# CTHT_0028550 (DNA replication licensing factor MCM5), Chaetomium thermophilum [G0S7R5]

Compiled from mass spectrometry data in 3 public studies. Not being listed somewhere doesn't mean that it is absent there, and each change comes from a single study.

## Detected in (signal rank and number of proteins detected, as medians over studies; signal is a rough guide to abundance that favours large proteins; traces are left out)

  mycelium  no. 510 of 3700 (1 study)
  cultured cells  no. 2100 of 5000 (1 study)

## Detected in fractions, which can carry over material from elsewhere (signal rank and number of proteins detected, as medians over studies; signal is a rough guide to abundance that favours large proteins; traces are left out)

  cultured cells, high-molecular-weight SEC fractions  no. 540 of 3000 (1 study)